== B3GNT2 – N-acetyllactosaminide beta-1,3-N-acetylglucosaminyltransferase 2, Homo sapiens [Q9NY97] ==

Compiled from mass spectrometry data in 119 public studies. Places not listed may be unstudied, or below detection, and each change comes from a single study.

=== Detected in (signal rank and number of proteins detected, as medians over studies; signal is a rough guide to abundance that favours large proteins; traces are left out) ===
• blood plasma  no. 420 of 750 (6 studies, 110 to 580)
• 2-cell embryo  no. 1200 of 6100 (1 study)
• bronchoalveolar lavage fluid  no. 690 of 1800 (1 study)
• cerebrospinal fluid  no. 550 of 1000 (14 studies, middle half 480 to 610)
• vitreous humor  no. 440 of 640 (1 study)
• amniotic fluid  no. 760 of 1700 (2 studies)
• urine  no. 870 of 2200 (5 studies, 370 to 1400)
• aqueous humor  no. 720 of 1500 (2 studies, 550 to 900)
• sweat  no. 630 of 920 (2 studies, 620 to 640)
• germinal vesicle oocytes  no. 1800 of 6000 (1 study)
• MDA-MB-468 cells  no. 2900 of 11000 (1 study)
• fibroblasts (Homo sapiens with Human betaherpesvirus 5)  no. 2400 of 6900 (1 study)
• HMy2.C1R cells  no. 2500 of 7700 (1 study)
• blood platelets  no. 2300 of 4100 (1 study)
• KM12 cells  no. 3000 of 6700 (1 study)
• stem cell-derived islets  no. 2700 of 4700 (1 study)
• CD4+ T cells  no. 3500 of 7700 (1 study)
• D283 Med cells  no. 4000 of 9600 (1 study)
• colorectal cancer organoids  no. 3400 of 6400 (1 study)
• T2 cells  no. 3000 of 4700 (1 study)
• OV231 cells  no. 3900 of 7200 (1 study)
• jejunal enterocytes  no. 3700 of 6200 (1 study)
• MCF7 cells  no. 4500 of 8700 (2 studies, 3300 to 5700)
• kidney endothelial cells  no. 4500 of 8500 (1 study)
• prostate cancer organoids  no. 4100 of 7100 (1 study)
• colon organoids  no. 4300 of 7400 (1 study)
• colon goblet cells  no. 4100 of 6800 (1 study)
• brain endothelial cells  no. 4700 of 8500 (1 study)
• HUVEC  no. 4700 of 8500 (1 study)
• liver endothelial cells  no. 4700 of 8400 (1 study)
• cardiac endothelial cells  no. 4700 of 8400 (1 study)
• aortic endothelial cells  no. 4800 of 8600 (1 study)
• SU.86.86 cells  no. 4600 of 7900 (1 study)
• LS1034 cells  no. 4600 of 7900 (1 study)
• induced pluripotent stem cells  no. 4700 of 7800 (5 studies, 3900 to 5800)
• OVCAR-3 cells  no. 4500 of 7300 (1 study)
• GP2d cells  no. 4400 of 6700 (1 study)
• transplanted colon organoids  no. 4400 of 6700 (1 study)
• AML cells  no. 4400 of 6600 (1 study)
• iPSC-derived macrophages  no. 5100 of 9100 (1 study)
• PEO1 cells  no. 4300 of 6300 (1 study)
• patient-derived tumoroids  no. 4400 of 6600 (1 study)
• HCT116 cells  no. 4900 of 8300 (3 studies, 4800 to 5600)
• THP-1 macrophages  no. 4500 of 7100 (1 study)
• Ramos cells  no. 4500 of 6800 (1 study)
• lung endothelial cells  no. 5100 of 8500 (1 study)
• fibroblasts  no. 4600 of 6800 (1 study)
• blood outgrowth endothelial cells  no. 5100 of 8300 (1 study)
• HepG2 cells  no. 5200 of 8500 (3 studies, 4200 to 6500)
• HT-29 cells  no. 5200 of 8300 (2 studies, 4500 to 5800)
• embryoid bodies  no. 5400 of 8900 (1 study)
• N/TERT-1 keratinocytes  no. 4700 of 6900 (1 study)
• COR-L24 cells  no. 5300 of 8500 (1 study)
• SW480 cells  no. 5300 of 8200 (4 studies, 4500 to 6300)
• THP-1 macrophages (Homo sapiens with Vaccinia virus)  no. 5000 of 7200 (1 study)
• RC-K8 cells  no. 5300 of 7800 (1 study)
• KYSE-270 cells  no. 5500 of 8300 (1 study)
• SW1463 cells  no. 5700 of 8600 (1 study)
• SNU-C5 cells (Homo sapiens with Escherichia coli)  no. 5900 of 9100 (1 study)
• SNU-C5 cells  no. 5500 of 8000 (1 study)
• NALM-6 cells  no. 5600 of 8100 (1 study)
• iPSC-derived cardiomyocytes  no. 6700 of 11000 (1 study)
• SK-MEL-28 cells  no. 6600 of 11000 (1 study)
• DLD-1 cells  no. 6200 of 9300 (2 studies, 5800 to 6600)
• embryonic stem cells  no. 6100 of 8900 (1 study)
• Huh7 cells  no. 6600 of 10000 (2 studies, 6400 to 6900)
• PC-3 cells  no. 6300 of 9000 (1 study)
• 1321N1 cells  no. 7300 of 11000 (1 study)
• LS180 cells  no. 7500 of 11000 (1 study)

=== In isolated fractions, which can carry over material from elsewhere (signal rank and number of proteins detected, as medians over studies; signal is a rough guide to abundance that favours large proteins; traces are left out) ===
• urine, extracellular vesicles  no. 220 of 1700 (3 studies, 200 to 780)
• MIA PaCa-2 cells, culture medium  no. 210 of 1100 (1 study)
• PANC-1 cells, culture medium  no. 230 of 1200 (1 study)
• blood plasma, depleted of abundant proteins  no. 290 of 1900 (4 studies, 180 to 640)
• blood serum, depleted of abundant proteins  no. 240 of 1100 (1 study)
• LS1034 cells, culture medium  no. 640 of 5700 (1 study)
• HCT116 cells, culture medium  no. 440 of 2500 (1 study)
• SW480 cells, culture medium  no. 640 of 5100 (1 study)
• iPSC-derived cardiomyocytes, culture medium  no. 390 of 1500 (1 study)
• A549 cells, early endosomes (Homo sapiens with Influenza A virus)  no. 2100 of 7400 (1 study)

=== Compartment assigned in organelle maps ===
• golgi apparatus  liver, SGBS adipocytes

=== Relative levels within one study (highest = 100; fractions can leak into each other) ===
• stomach cancer cell lines 100, biliary tract cancer cell lines 95, large intestine cancer cell lines 95, upper aerodigestive tract cancer cell lines 81, down to thyroid cancer cells 27

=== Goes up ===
• EBV infection (2 days) vs uninfected, in primary B cells isolated from human peripheral blood and cultured: 2.9× (n=3)
• EBV infection (4 days) vs uninfected, in primary B cells isolated from human peripheral blood and cultured: 4.4× (n=3)
• EBV infection (7 days) vs uninfected, in primary B cells isolated from human peripheral blood and cultured: 4.6× (n=3)
• EBV infection (14 days) vs uninfected, in primary B cells isolated from human peripheral blood and cultured: 5.6× (n=3)
• EBV infection (28 days) vs uninfected, in primary B cells isolated from human peripheral blood and cultured: 6.2× (n=3)
• differentiated cells vs stem cells, in differentiated epithelial cells of human colon organoids grown in vitro vs stem cells of human colon organoids grown in vitro: 2× (n=3)
• TXNIP knockout vs non-targeting control, in serum-free conditioned medium (secretome) of human DLD1 colorectal cancer cells: 1.4× (n=3)
• embryoid body differentiation vs undifferentiated stem cells, in embryoid bodies differentiated from human HS980 embryonic stem cells vs human HS980 embryonic stem cells: 1.6× (n=3)
• Torin2 (24 h) vs DMSO, in human HMC3 microglial cells: 1.6× (n=3)
• hydrogen peroxide (2 h, lysed 24 h later) vs untreated, in proliferative early-passage human IMR90 lung fibroblasts: 1.5× (n=3)
• iPSC 201B7 vs parental dermal fibroblasts, in human induced pluripotent stem cells 201B7 vs human dermal fibroblasts HDF1388 in culture: 2.6× (n=3)
• day 4 of differentiation vs day 0 iPSCs, in human Ff-I01 iPSCs differentiated into hepatocyte-like cells in 2D culture: 7.5× (n=2)
• day 7 of differentiation vs day 0 iPSCs, in human Ff-I01 iPSCs differentiated into hepatocyte-like cells in 2D culture: 2.6× (n=3)
• day 11 of differentiation vs day 0 iPSCs, in human Ff-I01 iPSCs differentiated into hepatocyte-like cells in 2D culture: 1.5× (n=3)
• day 13 of differentiation vs day 0 iPSCs, in human Ff-I01 iPSCs differentiated into hepatocyte-like cells in 2D culture: 2× (n=3)
• day 21 of differentiation vs day 0 iPSCs, in human Ff-I01 iPSCs differentiated into hepatocyte-like cells in 2D culture: 1.9× (n=3)
• basal-out suspension culture vs Matrigel culture, both in differentiation medium for 6 days, in human jejunal enteroids derived from adult stem cells: 3.9× (n=4)
• activation for 18 h vs unstimulated, in human Jurkat T cells: 1.8× (n=3)
• pitavastatin (24 h) vs DMSO, in LacZ-expressing cells, in chronically BRAF-inhibitor adapted human K029A melanoma cells: 1.3× (n=3)
• ATP6V1E1 knockdown vs non-targeting control, in lysosomes isolated by Lyso-IP from human K562 CRISPRi cells (total lysosomal extract): 2.4× (n=3)
• compound T (48 h) vs DMSO, in human LNCaP cells: 1.6× (n=3)
• EZH2 inhibitor vs DMSO, in human OCI-Ly8 diffuse large B cell lymphoma cells: 1.6× (n=4)
• DOT1L inhibitor plus EZH2 inhibitor vs DMSO, in human OCI-Ly8 diffuse large B cell lymphoma cells: 1.8× (n=4)
• 5 uM brequinar (24 h) vs DMSO, in human PaTu-8988T pancreatic cancer cells: 1.4× (n=3)
• 40 nM bis-HTE-dd-cGAMP for 18 h vs untreated, in human THP-1 monocytic cells: 1.7× (n=4)
• heat-inactivated MVA (12 h) vs mock-infected (12 h), in PMA-differentiated human THP-1 macrophages: 1.4× (n=2)

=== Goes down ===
• riboflavin-deficient vs 1 µM riboflavin medium, 144 h, in human A375 melanoma cells: 1.7× (n=5)
• CHIR99021 vs untreated, in concentrated conditioned medium of human bone marrow-derived multipotent stromal cells cultured in serum-free medium: 1.5× (n=4)
• cortical organoids (IDMA medium) vs undifferentiated iPSCs, in 10-week cortical organoids differentiated from human induced pluripotent stem cells vs human induced pluripotent stem cells (UCLiOO017-A-1 line): quantified only in iPSC (n=3)
• Torin vs DMSO, in cultured human cells (FamC set): 1.4× (n=4)
• 3D bioreactor vs 2D plate culture, supermeres, in conditioned medium of human DiFi colorectal cancer cells: quantified only in Supermere 2D (n=3)
• COX6B1 knockout vs wild type, in human HEK293 cells: quantified only in Wild type (n=3)
• Inflachromene (5 days) vs untreated, in proliferative early-passage human IMR90 lung fibroblasts: 2.3× (n=3)
• induced hepatocytes vs iPSCs, both control, in induced hepatocytes differentiated from human iPSCs in culture vs human induced pluripotent stem cells: 2.2× (n=5)
• day 7 of neuronal induction vs undifferentiated iPSCs, in human iPSC-derived cells carrying doxycycline-inducible NGN2, cultured feeder-free: quantified only in iPSC (n=3)
• day 14 of neuronal induction vs undifferentiated iPSCs, in human iPSC-derived cells carrying doxycycline-inducible NGN2, cultured feeder-free: 2.1× (n=3)
• day 3 of neuronal differentiation vs undifferentiated iPSCs, in human KOLF2.1J iPSCs differentiated into neurons in culture: 3× (n=5)
• day 7 of neuronal differentiation vs undifferentiated iPSCs, in human KOLF2.1J iPSCs differentiated into neurons in culture: quantified only in day 0 (n=5)
• day 14 of neuronal differentiation vs undifferentiated iPSCs, in human KOLF2.1J iPSCs differentiated into neurons in culture: quantified only in day 0 (n=5)
• day 21 of neuronal differentiation vs undifferentiated iPSCs, in human KOLF2.1J iPSCs differentiated into neurons in culture: quantified only in day 0 (n=5)
• LNCaP prostate cancer cells vs benign RWPE-1 cells, both in MEM, in human LNCaP prostate cancer cells vs human RWPE-1 benign prostate epithelial cells: quantified only in RWPE-1 MEM (n=3)
• 5 uM brequinar (7 days) vs DMSO, in human PaTu-8902 pancreatic cancer cells: 1.4× (n=3)
• PC3 prostate cancer cells vs benign RWPE-1 cells, both in MEM, in human PC3 prostate cancer cells vs human RWPE-1 benign prostate epithelial cells: 1.7× (n=3)
• 10 µM TBBPA vs DMSO (8 days), in in vitro differentiated human SGBS adipocytes: 1.7× (n=4)
• SW620 vs SW480 cells, in human SW620 colorectal adenocarcinoma cells vs human SW480 colorectal adenocarcinoma cells: 1.9× (n=3)
• MVA infection (12 h) vs mock-infected (12 h), in PMA-differentiated human THP-1 macrophages: 1.3× (n=2)
• recipients 4 weeks after transplantation vs donors before transplantation, in urine of people in living kidney transplantation: 3.9× (n=23)
• recipients 1 year after transplantation vs donors before transplantation, in urine of people in living kidney transplantation: 4.7× (n=4)

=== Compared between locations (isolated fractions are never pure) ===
• extracellular vesicles vs neat plasma, in Homo sapiens blood plasma: 2.9× lower (n=2, technical repeats)
• supermeres vs extracellular vesicle pellet, 2D culture, in conditioned medium of human DiFi colorectal cancer cells: quantified only in Supermere 2D (n=3)
• MoVes vs small EVs, in extracellular vesicles from human MDA-MB-231 breast cancer cells: 3.5× higher (n=3)